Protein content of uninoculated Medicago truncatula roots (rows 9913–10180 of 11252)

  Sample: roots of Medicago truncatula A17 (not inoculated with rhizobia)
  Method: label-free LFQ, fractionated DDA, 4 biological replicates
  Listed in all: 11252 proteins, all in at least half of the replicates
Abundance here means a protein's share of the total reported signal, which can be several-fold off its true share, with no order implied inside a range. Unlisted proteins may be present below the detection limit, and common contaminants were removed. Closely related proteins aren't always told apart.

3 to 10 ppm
  DNA topoisomerase 2 (11405225)
  Putative nucleotide-binding alpha-beta plait domain-containing protein (11405373)
  Cinnamyl alcohol dehydrogenase-like protein (11405463)
  Putative stigma-specific protein Stig1 (11405576)
  RNA-binding (RRM/RBD/RNP motif) family protein (11406476)
  ABA/WDS induced protein (11407015)
  Putative polar-amino-acid-transporting ATPase (11407067)
  DUF247 domain protein (11407088)
  Phosphoglycerate/bisphosphoglycerate mutase family protein (11407173)
  Lectin receptor kinase (11407225)
  Cytochrome P450 family protein (11407242)
  EF-hand protein (11407972)
  Tesmin/TSO1-like CXC domain protein (11408106)
  Transmembrane protein, putative (11408266)
  Lateral organ boundaries (LOB) domain protein (11408612)
  Auxin-induced protein (11409351)
  Carotenoid cleavage dioxygenase 4a-6 (11409428)
  DUF640 family protein (11410358)
  Homeobox prospero protein (11410603)
  Peroxidase (11411032)
  Alpha/beta fold hydrolase (11413714)
  Centromere C-like protein (11415045)
  Putative squalene monooxygenase (11415396)
  Salt stress response/antifungal domain protein (11415754)
  Uncharacterized protein (11417187)
  DUF399 family protein (11418002)
  Putative ClpA/B family, P-loop containing nucleoside triphosphate hydrolase (11418234)
  Chromosome condensation regulator RCC1 repeat protein (11420473)
  HXXXD-type acyl-transferase family protein (11420911)
  Putative transcription factor interactor and regulator FHA-SMAD family (11420954)
  Uncharacterized protein (11421396)
  PRA1 family protein (11421658)
  Putative senescence regulator S40 (11421725)
  Uncharacterized protein (11421787)
  Transmembrane protein, putative (11421974)
  Protein SDA1 (11422176)
  NBS-LRR type disease resistance protein (11422626)
  Putative rhomboid protease (11423171)
  Lipid-binding protein (11423332)
  3(2),5-bisphosphate nucleotidase (11424246)
  DEAD-box helicase family protein (11424303)
  Fluorescent IN BLUE LIGHT protein (11424348)
  Autophagy-related protein (11424644)
  LURP-one-like protein (11424778)
  Putative ribosomal protein Rsm22, bacterial-type (11425027)
  Transmembrane protein, putative (11425486)
  LRR receptor-like kinase plant-like protein (11425516)
  Peroxidase (11426602)
  Alpha/beta fold hydrolase (11426956)
  Putative violaxanthin de-epoxidase (11427448)
  G-protein coupled receptor (11427781)
  Translation initiation factor IF-2 (11428353)
  Phospholipase D alpha 1 (11428726)
  Flap endonuclease GEN-like protein (11428730)
  C2H2-like zinc finger protein, putative (11429447)
  Phototropic-responsive NPH3 family protein (11430283)
  KH (11430327)
  Putative Zinc finger, RanBP2-type (11430549)
  Auxin-independent growth promoter-like protein (11430737)
  Photosystem I reaction center subunit IV A (11430839)
  DnaJ heat shock amino-terminal domain protein (11430918)
  EF hand calcium-binding family protein (11431653)
  GCN5-related N-acetyltransferase (GNAT) family protein (11432156)
  ZIP zinc/iron transport family protein (11432334)
  Eukaryotic aspartyl protease family protein (11432626)
  Putative adenylate kinase (11432926)
  Armadillo/beta-catenin-like repeat protein (11433708)
  Sulfotransferase (11433819)
  DNA-directed RNA polymerase (11433844)
  Putative transcription factor C2H2 family (11434183)
  Phloem protein 2-B11 (11434610)
  Downstream target of agl15-4 protein (11435010)
  Putative leucine-rich repeat domain, L domain-containing protein (11435177)
  LRR receptor-like kinase family protein (11437247)
  Uncharacterized protein (11437348)
  Calcium-dependent lipid-binding (CaLB domain) family protein (11437655)
  Pmr5/Cas1p GDSL/SGNH-like acyl-esterase family protein (11438540)
  Putative glycerophosphodiester phosphodiesterase, protein kinase RLK-Pelle-LRK10L-2 family (11438961)
  Uncharacterized protein (11439673)
  2OG-Fe(II) oxygenase family protein (11439740)
  Eukaryotic aspartyl protease family protein (11439764)
  Calcium-binding EF hand protein (11440367)
  Heat shock 70 kDa protein (11440836)
  Peptide/nitrate transporter plant (11442002)
  Nucleosome/chromatin assembly factor group protein, putative (11442657)
  Putative oxoglutarate/iron-dependent dioxygenase, non-heme dioxygenase domain-containing protein (11444118)
  LRR and NB-ARC domain disease resistance protein (11444835)
  Acyl-[acyl-carrier-protein] hydrolase (11445423)
  Putative shikimate O-hydroxycinnamoyltransferase (11446012)
  Clavaminate synthase-like plant protein (25479704)
  Glucose-6-phosphate 1-dehydrogenase (25481550)
  Putative CRAL-TRIO lipid binding domain, CRAL/TRIO domain-containing protein (25482129)
  Uncharacterized protein (25482436)
  Uncharacterized protein (25482941)
  PHD finger protein ING (25483057)
  RNA recognition motif (25483590)
  LRR receptor-like kinase (25484051)
  Cofilin/actin-depolymerizing factor-like protein (25484123)
  Putative transcription regulator Others family (25484135)
  DUF2361 family protein (25484460)
  Putative transcription factor bZIP family (25484643)
  Putative isomerase (25484691)
  Alpha-1,6-glucosidase, pullulanase-type protein (25484818)
  Putative glycosyl transferase, family 1 (25484854)
  Protease-associated (PA) RING/U-box zinc finger protein (25484985)
  Transmembrane protein, putative (25485025)
  Putative RNA methyltransferase, nucleic acid-binding, alpha/beta knot methyltransferase (25485227)
  Pectate lyase (25485739)
  CRS1/YhbY (CRM) domain protein (25485784)
  RING/FYVE/PHD-type zinc finger protein (25486015)
  Glucan endo-1,3-beta-glucosidase-like protein (25487135)
  NAC transcription factor-like protein (25487388)
  DUF7054 domain-containing protein (25487508)
  Methyltransferase 21D-like protein (25487710)
  Cytochrome P450 family 71 protein (25489090)
  Calcium uniporter protein (25489176)
  Putative superoxide dismutase (25489595)
  Uncharacterized protein (25490132)
  Peroxidase (25491016)
  AP2/B3 transcription factor family protein (25491094)
  Putative iron-chelate-transporting ATPase (25491223)
  DUF674 family protein (25491490)
  LRR receptor-like kinase family protein (25491892)
  Uncharacterized protein (25491951)
  Condensin complex subunit 2 (25492165)
  CASP-like protein (25492442)
  Cyanogenic beta-glucosidase, putative (25492633)
  Cytochrome P450 family protein (25492873)
  LRR receptor-like kinase (25493086)
  Loricrin-like protein (25493291)
  Dynamin-related protein 5B-2 (25493295)
  Putative galactinol--sucrose galactosyltransferase (25493737)
  DNA repair protein RecA, putative (25494222)
  Calcium homeostasis regulator CHoR1, putative (25495174)
  Proline dehydrogenase (25495524)
  Glycoside hydrolase family 81 protein (25495548)
  Hydroxyproline-rich glycoprotein family protein (25496369)
  GRAS family transcription factor (25496406)
  Albumin-2 protein (25496459)
  Tyrosine kinase family protein (25496793)
  DNA (Cytosine-5)-methyltransferase CMT3-like protein (25496971)
  DnaJ-class molecular chaperone (25497286)
  DHHA1 domain protein (25497347)
  DNA repair UVH3-like protein (25498004)
  2OG-Fe(II) oxygenase family oxidoreductase (25498303)
  Phospholipid-transporting ATPase (25498840)
  ATP-dependent RNA helicase DHX35 (25499129)
  Pectinesterase (25499610)
  Core-2/I-branching enzyme (25500385)
  Putative anticodon-binding, Brix domain-containing protein (25500582)
  Abscisic acid receptor PYL9-like protein (25500715)
  BZIP transcription factor family protein (25500771)
  Putative transcription factor TCP family (25500981)
  Polygalacturonase non-catalytic protein (25501336)
  Phosphoenolpyruvate carboxykinase (25501396)
  UDP-glucosyltransferase family protein (25501406)
  Cytosine-specific methyltransferase (25501554)
  Anaphase-promoting complex subunit 10 (25501636)
  Putative AAA domain-containing protein, R3H (A0A072TPV0)
  UNE1-like protein (A0A072TPY8)
  Receptor-like serine/threonine-protein kinase (A0A072TQ29)
  GDSL-like lipase/acylhydrolase (A0A072TTC6)
  Histone-lysine N-methyltransferase ATX2-like protein (A0A072TWT0)
  Putative transcription regulator Others family (A0A072TZN4)
  Pmr5/Cas1p GDSL/SGNH-like acyl-esterase family protein (A0A072U210)
  Nudix hydrolase-like protein (A0A072U2X6)
  Uncharacterized protein (A0A072U3C7)
  Sel1 repeat protein (A0A072U3H4)
  Violaxanthin de-epoxidase (A0A072U4I6)
  EF hand calcium-binding family protein (A0A072U5D8)
  Cationic amino acid transporter 2, vacuolar protein (A0A072U8Y1)
  Glutamate receptor (A0A072UEU9)
  Antheraxanthin epoxidase/zeaxanthin epoxidase (A0A072UH46)
  Beta-D-glucoside glucohydrolase (A0A072UIE5)
  Putative uridine kinase (A0A072UMH7)
  Protein yippee-like (A0A072UNQ9)
  D111/G-patch domain protein (A0A072UR48)
  Serine/threonine protein phosphatase 2A regulatory subunit (A0A072URV5)
  Serine/Threonine kinase family protein (A0A072UZ68)
  Putative galactinol--sucrose galactosyltransferase (A0A072UZM9)
  NAD/NADH kinase family protein (A0A072UZZ2)
  Plant organelle RNA recognition domain protein (A0A072V1M6)
  Putative carboxypeptidase A2 (A0A072V396)
  Glycoside hydrolase family 1 protein (A0A072V4S3)
  LEM3 (Ligand-effect modulator 3) family protein (A0A072V7C0)
  Glutamate receptor (A0A072VC51)
  Syntaxin 6, amino-terminal protein (A0A072VDY9)
  LRR receptor-like kinase family protein (A0A072VFB5)
  Myb transcription factor (A0A072VG04)
  Putative transcription factor C2H2 family (A0A072VKD6)
  Putative chromatin regulator PHD family (A0A072VKJ3)
  Histone-lysine N-methyltransferase (A0A072VMY4)
  Metal tolerance-like protein (A0A072VNM6)
  Isopenicillin N epimerase-like protein (A0A072VNX6)
  Patatin (A0A072VPD8)
  2OG-Fe(II) oxygenase family oxidoreductase (A0A072VPE6)
  Inositol-tetrakisphosphate 1-kinase (A0A072VQB8)
  Mitochondrial fission 1 protein (A2Q2Z4)
  Coiled-coil-helix-coiled-coil-helix domain containing protein (CHP)
  Ethylene receptor (G7I672)
  LA-related protein 6 LA RNA-binding domain protein (G7I7U5)
  Always EARLY-like protein (G7I851)
  Protein phosphatase 2C-like protein (G7IBT6)
  Membrane-bound O-acyltransferase family MBOAT protein (G7ID88)
  Rab5-interacting family protein (G7IMQ8)
  Mo-molybdopterin cofactor sulfurase (G7INC8)
  Myb-like transcription factor family protein (G7ISN7)
  Putative transcription factor bHLH family (G7IWI2)
  Rossmann-fold NAD(P)-binding domain protein (G7J0B4)
  Putative RNA recognition motif 2, nucleotide-binding alpha-beta plait domain-containing protein (G7J3A0)
  Histone-lysine N-methyltransferase (G7J3L4)
  Phox (PX) domain protein (G7J5E3)
  LNS2 (Lipin/Ned1/Smp2) protein (G7J6C5)
  Sec14p-like phosphatidylinositol transfer family protein (G7J770)
  Putative Zinc finger, RanBP2-type (G7JB51)
  Asparagine synthase (G7JHJ3)
  Organic cation/carnitine transporter (G7JJL6)
  RNA helicase (G7JT08)
  Protein vernalization insensitive-like protein (G7JVD5)
  Syntaxin/t-SNARE family protein (G7JVG4)
  Osmosensor histidine kinase (G7JXI9)
  Rhodanese-related sulfurtransferase (G7JYT2)
  Vitamin K epoxide reductase family protein (G7JYT3)
  GDSL-like lipase/acylhydrolase (G7K3K0)
  MFS transporter (G7K3W5)
  Alpha-soluble NSF attachment protein (G7K7B6)
  RNA helicase (G7K8I2)
  Extra-large GTP-binding protein (G7K9F9)
  HVA22-like protein (G7KC81)
  Las1 family protein, putative (G7KCV9)
  PPR containing plant-like protein (G7KPS9)
  Mediator of RNA polymerase II transcription subunit 33A (G7KZ72)
  Endoribonuclease dicer-like protein (G7L560)
  Exostosin family protein (G7L852)
  Cytidine/deoxycytidylate deaminase family protein (G7L867)
  Oxidoreductase/transition metal ion-binding protein (G7L8J3)
  Lung seven transmembrane receptor family protein (G7LAR3)
  Putative thiosulfate sulfurtransferase (G7LC15)
  Two-component response regulator (G8A2C3)
  Nodulin 6 (MtN6)
  NBS-LRR type disease resistance protein (MTR_1g041550)
  Histone-lysine N-methyltransferase (MTR_1g054665)
  Putative Gnk2-like domain-containing protein (MTR_1g073320)
  Tubby-like F-box protein (MTR_1g098790)
  XS domain protein (MTR_1g103730)
  Vacuolar protein sorting-associated protein, putative (MTR_2g007250)
  Ribosomal protein L31 (MTR_2g014940)
  Prefoldin (MTR_2g029000)
  Methyltransferase family protein, putative (MTR_3g045720)
  Rhodanese/cell cycle control phosphatase superfamily protein (MTR_3g084030)
  Cyclin-dependent kinase (MTR_3g085650)
  Putative small auxin-up RNA (MTR_3g092220)
  Flotillin-like (MTR_3g106420)
  ADP/ATP carrier protein (MTR_4g016730)
  BTB/POZ domain plant protein (MTR_4g061670)
  Pmr5/Cas1p GDSL/SGNH-like acyl-esterase family protein (MTR_4g126950)
  Cysteine-rich receptor-like kinase (MTR_5g005530)
  Nucleotide-diphospho-sugar transferase family protein (MTR_5g025590)
  Leucine-rich receptor-like kinase family protein, putative (MTR_6g038790)
  GYF domain protein (MTR_6g065790)
  Putative transcription factor TFIIB, brf1, TBP-binding domain-containing protein (MTR_7g086730)
  Cysteine-rich TM module stress tolerance protein (MTR_7g090035)
  Armadillo/beta-catenin-like repeat protein (MTR_7g106190)
  Rhamnogalacturonate lyase B-like protein (MTR_8g068120)
  Core-2/I-branching enzyme (MTR_8g094180)
  Beta-D-glucoside glucohydrolase (Q2HVM0)
  Ethylene response factor (SERF1)
  C3HC4 zinc finger containing protein (ZFP)